# Drosophila melanogaster LD30439p (Dmel\CG12608)

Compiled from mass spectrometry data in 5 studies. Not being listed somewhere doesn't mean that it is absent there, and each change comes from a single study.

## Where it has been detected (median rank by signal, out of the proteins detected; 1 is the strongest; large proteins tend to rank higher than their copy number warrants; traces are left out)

  S2R+ cells	no. 1700 of 4200 (1 study)

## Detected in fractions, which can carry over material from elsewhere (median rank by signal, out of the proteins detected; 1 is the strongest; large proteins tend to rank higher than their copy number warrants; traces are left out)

  L2-4 cells, final pellet	no. 230 of 3300 (1 study)
  Kc167 cells, nucleus	no. 600 of 3600 (1 study)
  embryo, nucleus	no. 1100 of 3600 (1 study)

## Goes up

  dissected guts of adult male Drosophila melanogaster; P. entomophila infection (16 h) vs uninfected: 1.7x (n=5)